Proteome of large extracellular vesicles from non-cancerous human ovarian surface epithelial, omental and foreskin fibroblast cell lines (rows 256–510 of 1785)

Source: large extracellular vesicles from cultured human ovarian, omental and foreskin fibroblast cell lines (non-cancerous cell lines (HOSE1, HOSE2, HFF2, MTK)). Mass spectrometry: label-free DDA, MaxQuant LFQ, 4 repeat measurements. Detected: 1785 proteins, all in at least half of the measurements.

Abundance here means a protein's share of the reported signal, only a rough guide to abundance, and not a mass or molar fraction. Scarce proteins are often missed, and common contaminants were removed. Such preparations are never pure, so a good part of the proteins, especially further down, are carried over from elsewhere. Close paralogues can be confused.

- RPL7: 660 ppm, annotated in: cytoplasm
- RPS18: 660 ppm, annotated in: cytoplasm
- FKBP1A: 660 ppm, found in 3 of 4, annotated in: cytoplasm and cytosol
- VDAC2: 650 ppm, annotated in: mitochondrion and membrane
- CAV1: 650 ppm, annotated in: Golgi and cell membrane
- PLOD2: 640 ppm, annotated in: rough endoplasmic reticulum membrane
- CDH13: 640 ppm, annotated in: cell membrane and cytoplasm
- PEBP1: 640 ppm, annotated in: cytoplasm
- CCT4: 630 ppm, annotated in: cytoplasm and melanosome
- PTPN12: 630 ppm, found in 2 of 4, annotated in: cytoplasm and cell junction
- GGH: 630 ppm, annotated in: secreted and extracellular space
- TPP2: 620 ppm, annotated in: cytoplasm and nucleus
- CHMP4A: 620 ppm, found in 2 of 4, annotated in: cytoplasmic vesicle membrane and late endosome membrane
- FN1: 620 ppm, annotated in: secreted and extracellular space
- HSPA9: 610 ppm, annotated in: mitochondrion and nucleus
- PSMB8: 610 ppm, annotated in: cytoplasm and nucleus
- DPYSL3: 610 ppm, annotated in: cytoplasm and cell projection
- ARPC3: 600 ppm, annotated in: cytoplasm and cytoskeleton
- CAPZA1: 590 ppm, annotated in: cytoplasm and cytoskeleton
- EEF1B2: 590 ppm
- HSP90AB2P: 590 ppm, annotated in: cytoplasm
- CS: 590 ppm, annotated in: mitochondrion
- RPL6: 580 ppm, annotated in: cytoplasm and cytosol
- MACROH2A1: 570 ppm, annotated in: nucleus and chromosome
- MMP2: 570 ppm, annotated in: secreted and extracellular space
- ATP1A1: 570 ppm, annotated in: cell membrane and basolateral cell membrane
- P4HA2: 570 ppm, annotated in: endoplasmic reticulum
- CORO1C: 570 ppm, annotated in: cell membrane and cell projection
- MESD: 570 ppm, annotated in: endoplasmic reticulum
- RPL4: 560 ppm, annotated in: cytoplasm
- HSPA1A/HSPA1B: 560 ppm, annotated in: cytoplasm and nucleus
- GNB2: 560 ppm, annotated in: cytoplasm and perinuclear region
- RPS8: 560 ppm, annotated in: cytoplasm and membrane
- RPS7: 560 ppm, annotated in: cytoplasm and cytoskeleton
- SNRPD3: 560 ppm, annotated in: cytoplasm and cytosol
- RPL3: 550 ppm, annotated in: nucleus and nucleolus
- PLEC: 550 ppm, annotated in: cytoplasm and cytoskeleton
- RPS2: 550 ppm, annotated in: cytoplasm and nucleus
- SCARB2: 550 ppm, annotated in: lysosome
- CAPNS1: 550 ppm, annotated in: cytoplasm and cell membrane
- RCN2: 550 ppm, annotated in: endoplasmic reticulum
- NPC2: 550 ppm, annotated in: secreted and endoplasmic reticulum
- PPP1R9B: 540 ppm, found in 3 of 4, annotated in: cytoplasm and cytoskeleton
- EEF1D: 540 ppm, annotated in: nucleus
- ARPC5: 540 ppm, annotated in: cytoplasm and cytoskeleton
- RPL27A: 540 ppm, annotated in: cytoplasm
- RPL18: 540 ppm, annotated in: cytoplasm and cytosol
- UGP2: 540 ppm, annotated in: cytoplasm
- COL6A2: 540 ppm, annotated in: secreted and extracellular space
- NAMPT: 530 ppm, annotated in: nucleus and cytoplasm
- RPL14: 530 ppm, annotated in: cytoplasm
- GDI1: 530 ppm, annotated in: cytoplasm and Golgi
- CKAP4: 530 ppm, annotated in: endoplasmic reticulum and cell membrane
- PNP: 520 ppm, annotated in: cytoplasm
- TFRC: 520 ppm, annotated in: cell membrane and melanosome
- TCP1: 520 ppm, annotated in: cytoplasm and cytosol
- RHOA: 520 ppm, annotated in: cell membrane and cytoplasm
- GBP1: 510 ppm, annotated in: cytoplasmic vesicle membrane and Golgi
- RPL30: 510 ppm, annotated in: cytoplasm
- HSPA4: 510 ppm, annotated in: cytoplasm
- SRSF2: 510 ppm, annotated in: nucleus and nucleoplasm
- PLP2: 500 ppm, found in 3 of 4, annotated in: membrane
- PSMD4: 490 ppm
- VAT1: 490 ppm, annotated in: cytoplasm and mitochondrion
- ARCN1: 490 ppm, annotated in: cytoplasm and Golgi
- RPL19: 480 ppm, annotated in: cytoplasm
- HNRNPK: 470 ppm, annotated in: cytoplasm and nucleus
- RTN3: 470 ppm, annotated in: endoplasmic reticulum and Golgi
- DLD: 470 ppm, annotated in: mitochondrion and nucleus
- TPM1: 470 ppm, annotated in: cytoplasm and cytoskeleton
- HNRNPD: 460 ppm, annotated in: nucleus and cytoplasm
- FLII: 460 ppm, found in 3 of 4, annotated in: nucleus and cytoplasm
- GNS: 460 ppm, annotated in: lysosome
- RSU1: 450 ppm
- P3H1: 450 ppm, annotated in: endoplasmic reticulum and secreted
- RPL13: 450 ppm, annotated in: cytoplasm
- DYNC1I2: 450 ppm, annotated in: cytoplasm and cytoskeleton
- PLOD1: 450 ppm, annotated in: rough endoplasmic reticulum membrane
- SEC13: 450 ppm, annotated in: cytoplasmic vesicle and copii-coated vesicle membrane
- SPTAN1: 450 ppm, annotated in: cytoplasm and cytoskeleton
- CTNNA1: 450 ppm, annotated in: cytoplasm and cytoskeleton
- CD109: 450 ppm, annotated in: cell membrane
- POFUT1: 440 ppm, annotated in: endoplasmic reticulum
- EIF5A/EIF5AL1: 440 ppm, annotated in: cytoplasm and nucleus
- NUTF2: 440 ppm, annotated in: cytoplasm and cytosol
- RAB1A: 440 ppm, annotated in: Golgi and endoplasmic reticulum
- CTNNB1: 440 ppm, annotated in: cytoplasm and nucleus
- EIF2S1: 440 ppm, annotated in: cytoplasm and stress granule
- RPS5: 440 ppm, annotated in: cytoplasm and nucleus
- SFN: 440 ppm, found in 2 of 4, annotated in: cytoplasm and nucleus
- TIMP2: 440 ppm, annotated in: secreted
- H1-3: 440 ppm, annotated in: nucleus and chromosome
- SLC25A3: 440 ppm, annotated in: mitochondrion
- RPL15: 430 ppm, annotated in: cytoplasm
- RPS4X: 430 ppm, annotated in: cytoplasm and nucleus
- SLC25A6/SLC25A4: 430 ppm, annotated in: mitochondrion and membrane
- CPNE1: 430 ppm, annotated in: nucleus and cytoplasm
- UBE2N/UBE2NL: 430 ppm, annotated in: nucleus and cytoplasm
- SDHA: 430 ppm, annotated in: mitochondrion
- RRBP1: 430 ppm, annotated in: endoplasmic reticulum
- DCTN2: 420 ppm, annotated in: cytoplasm and cytoskeleton
- CTSC: 420 ppm, annotated in: lysosome
- RPL27: 420 ppm, annotated in: cytoplasm and cytosol
- RPL23A: 420 ppm, annotated in: cytoplasm and nucleus
- RPL8: 420 ppm, annotated in: cytoplasm
- ITGA1: 420 ppm, annotated in: membrane
- RAB11B: 410 ppm, annotated in: recycling endosome membrane and cytoplasmic vesicle
- ANPEP: 410 ppm, found in 3 of 4, annotated in: cell membrane
- HK1: 410 ppm, annotated in: mitochondrion and cytoplasm
- ARPC1A: 400 ppm, found in 3 of 4, annotated in: cytoplasm and cytoskeleton
- IGF2R: 400 ppm, annotated in: Golgi and endosome membrane
- YBX1: 400 ppm, annotated in: cytoplasm and nucleus
- ILF3: 400 ppm, annotated in: nucleus and nucleolus
- GBE1: 400 ppm
- RPL11: 390 ppm, annotated in: nucleus and nucleolus
- EIF4A1: 390 ppm, annotated in: cytoplasm and perinuclear region
- SH3BGRL3: 380 ppm, annotated in: cytoplasm and cytosol
- LAP3: 380 ppm, found in 3 of 4, annotated in: cytoplasm
- GOT1: 380 ppm, annotated in: cytoplasm
- ASPH: 380 ppm, annotated in: endoplasmic reticulum and sarcoplasmic reticulum membrane
- NACA: 380 ppm, annotated in: cytoplasm and nucleus
- SSBP1: 380 ppm, annotated in: mitochondrion
- SPATS2: 380 ppm, found in 2 of 4, annotated in: cytoplasm
- ITGA5: 380 ppm, annotated in: cell membrane and cell junction
- PTBP1: 370 ppm, annotated in: nucleus
- LAMB1: 370 ppm, annotated in: secreted and extracellular space
- ARF1: 370 ppm, annotated in: Golgi and synapse
- MAP2K1: 370 ppm, found in 2 of 4, annotated in: cytoplasm and cytoskeleton
- GLS: 370 ppm, annotated in: mitochondrion and cytoplasm
- RPL17: 370 ppm, annotated in: cytoplasm
- COPA: 370 ppm, annotated in: cytoplasm and Golgi
- POGLUT3: 370 ppm, annotated in: endoplasmic reticulum
- LAMC1: 370 ppm, annotated in: secreted and extracellular space
- IGFBP7: 360 ppm, annotated in: secreted
- PSAT1: 360 ppm
- CAP2: 360 ppm, found in 3 of 4, annotated in: cell membrane
- RAP1B/RAP1BL: 360 ppm, annotated in: cell membrane and cytoplasm
- MMP14: 360 ppm, annotated in: cell membrane and melanosome
- RPL13A/RPL13AP3: 360 ppm, annotated in: cytoplasm
- KRT18: 360 ppm, annotated in: nucleus and cytoplasm
- SNRPD1: 360 ppm, annotated in: cytoplasm and cytosol
- RPL22: 350 ppm, annotated in: cytoplasm
- RPL18A: 350 ppm, annotated in: cytoplasm
- WARS1: 350 ppm, annotated in: cytoplasm
- LGALS3BP: 350 ppm, annotated in: secreted and extracellular space
- DLST: 350 ppm, annotated in: mitochondrion and nucleus
- MYL9: 350 ppm, annotated in: cytoplasm and cytoskeleton
- SSB: 350 ppm, found in 3 of 4, annotated in: nucleus
- ILF2: 350 ppm, found in 3 of 4, annotated in: nucleus and nucleolus
- ECI1: 350 ppm, annotated in: mitochondrion
- RPS14: 350 ppm, annotated in: cytoplasm and nucleus
- RPN1: 340 ppm, annotated in: endoplasmic reticulum and melanosome
- CDC42: 340 ppm, annotated in: cell membrane and cytoplasm
- DSTN: 340 ppm
- TUBB6: 340 ppm, annotated in: cytoplasm and cytoskeleton
- KRT19: 340 ppm, found in 2 of 4
- MYADM: 340 ppm, annotated in: membrane
- MRPL12: 340 ppm, annotated in: mitochondrion
- PRDX2: 340 ppm, annotated in: cytoplasm
- RPL23: 340 ppm, annotated in: cytoplasm
- PABPC1: 340 ppm, annotated in: cytoplasm and stress granule
- PCBP1: 330 ppm, annotated in: nucleus and cytoplasm
- RPL35A: 330 ppm, annotated in: cytoplasm
- SEPTIN9: 330 ppm, annotated in: cytoplasm and cytoskeleton
- RPS23: 330 ppm, annotated in: cytoplasm and cytosol
- ITGAV: 330 ppm, annotated in: cell membrane and cell junction
- SERPINB2: 330 ppm, found in 3 of 4, annotated in: cytoplasm and secreted
- ANXA4: 330 ppm, annotated in: zymogen granule membrane
- LMNB1: 330 ppm, annotated in: nucleus
- DYNC1H1: 330 ppm, annotated in: cytoplasm and cytoskeleton
- CTSZ: 320 ppm, annotated in: lysosome
- HADHA: 320 ppm, annotated in: mitochondrion
- VDAC1: 320 ppm, annotated in: mitochondrion and cell membrane
- LRP1: 320 ppm, annotated in: cell membrane and membrane
- RPS25: 320 ppm, annotated in: cytoplasm
- HNRNPH1: 320 ppm, annotated in: nucleus and nucleoplasm
- ATP2B4: 320 ppm, annotated in: cell membrane and cell projection
- NPTN: 320 ppm, annotated in: cell membrane and postsynaptic density
- RPS11: 310 ppm, annotated in: cytoplasm and nucleus
- RPS13: 310 ppm, annotated in: cytoplasm and nucleus
- RPL34: 310 ppm, annotated in: cytoplasm and cytosol
- RALA: 310 ppm, found in 3 of 4, annotated in: cell membrane and cleavage furrow
- TIMP1: 310 ppm, annotated in: secreted
- GNG12: 310 ppm, annotated in: cell membrane
- MAP1B: 310 ppm, annotated in: cytoplasm and cytoskeleton
- ACAA2: 310 ppm, annotated in: mitochondrion
- MYH10: 310 ppm, annotated in: cell projection and lamellipodium
- EIF2S3/EIF2S3B: 300 ppm, annotated in: cytoplasm and cytosol
- RPL24: 300 ppm, annotated in: cytoplasm
- CUTA: 300 ppm, found in 2 of 4
- SUMF2: 300 ppm, annotated in: endoplasmic reticulum
- GREM1: 300 ppm, annotated in: secreted
- TGM2: 300 ppm, found in 3 of 4, annotated in: cytoplasm and cytosol
- SNRPB/SNRPN: 300 ppm, found in 3 of 4, annotated in: cytoplasm and cytosol
- CDK4: 300 ppm, found in 3 of 4, annotated in: cytoplasm and nucleus
- RDX: 300 ppm, annotated in: cell membrane and cytoplasm
- VPS4A: 300 ppm, found in 3 of 4, annotated in: late endosome membrane and midbody
- MMP1: 300 ppm, found in 3 of 4, annotated in: secreted and extracellular space
- RAB7A: 300 ppm, annotated in: cytoplasmic vesicle and phagosome membrane
- ACLY: 300 ppm, annotated in: cytoplasm and cytosol
- MARCKS: 290 ppm, annotated in: cell membrane and cytoplasm
- AKR1A1: 290 ppm, annotated in: cytoplasm and cytosol
- PPP2R1A: 290 ppm, annotated in: cytoplasm and nucleus
- DARS1: 290 ppm, annotated in: cytoplasm and cytosol
- SNRPD2: 290 ppm, annotated in: cytoplasm and cytosol
- MYOF: 290 ppm, annotated in: cell membrane and nucleus
- PLOD3: 290 ppm, annotated in: rough endoplasmic reticulum and endoplasmic reticulum
- APEH: 290 ppm, found in 3 of 4, annotated in: cytoplasm
- PLIN3: 290 ppm, annotated in: lipid droplet and endosome membrane
- ADH5: 290 ppm, annotated in: cytoplasm
- HSD17B4: 290 ppm, annotated in: peroxisome
- DDB1: 290 ppm, annotated in: cytoplasm and nucleus
- EIF3C/EIF3CL: 290 ppm, annotated in: cytoplasm
- RPL21: 290 ppm, annotated in: cytoplasm and cytosol
- RAN: 280 ppm, annotated in: nucleus and cytoplasm
- RPL5: 280 ppm, annotated in: cytoplasm and nucleus
- SERPINE2: 280 ppm, annotated in: secreted and extracellular space
- LRRC59: 280 ppm, annotated in: microsome membrane and endoplasmic reticulum
- CAPN2: 280 ppm, annotated in: cytoplasm and cell membrane
- RPS15A: 280 ppm, annotated in: cytoplasm and nucleus
- DNAJC3: 280 ppm, annotated in: endoplasmic reticulum
- SNRPE: 280 ppm, annotated in: cytoplasm and cytosol
- PHB2: 280 ppm, annotated in: mitochondrion and cytoplasm
- TFG: 280 ppm, found in 3 of 4, annotated in: endoplasmic reticulum
- RPS27L: 280 ppm
- SERPINB6: 280 ppm, annotated in: cytoplasm
- H1-0: 280 ppm, annotated in: nucleus and chromosome
- NIBAN2: 280 ppm, annotated in: cytoplasm and cytosol
- DPP4: 280 ppm, annotated in: secreted and cell membrane
- CD151: 280 ppm, annotated in: cell membrane
- PEPD: 280 ppm
- PSMB9: 270 ppm, annotated in: cytoplasm and nucleus
- COPB2: 270 ppm, annotated in: cytoplasm and cytosol
- UBA1: 270 ppm, annotated in: cytoplasm and mitochondrion
- PCBP2: 270 ppm, annotated in: nucleus and cytoplasm
- ERH: 270 ppm, annotated in: nucleus
- EIF2S2: 270 ppm, annotated in: cytoplasm and cytosol
- CD99: 270 ppm, annotated in: membrane
- PAFAH1B1: 270 ppm, annotated in: cytoplasm and cytoskeleton
- RAB2A: 270 ppm, annotated in: endoplasmic reticulum and melanosome
- ANXA7: 270 ppm
- RAC1: 270 ppm, annotated in: cell membrane and melanosome
- SYNCRIP: 270 ppm, annotated in: cytoplasm and microsome
- PHGDH: 270 ppm
- EIF3B: 270 ppm, annotated in: cytoplasm and stress granule
- ATP1B3: 270 ppm, annotated in: apical cell membrane and basolateral cell membrane
- SPTBN1: 270 ppm, annotated in: cytoplasm and cytoskeleton
- COPE: 270 ppm, annotated in: cytoplasm and Golgi
- SNRPG/SNRPGP15: 260 ppm, found in 3 of 4, annotated in: cytoplasm and cytosol
- ENG: 260 ppm, annotated in: cell membrane
- DCTN1: 260 ppm, annotated in: cytoplasm and cytoskeleton
- FSTL1: 260 ppm, annotated in: secreted
- RPL10: 260 ppm, annotated in: cytoplasm
- AK3: 260 ppm, found in 3 of 4, annotated in: mitochondrion
- HNRNPM: 260 ppm, annotated in: nucleus and nucleolus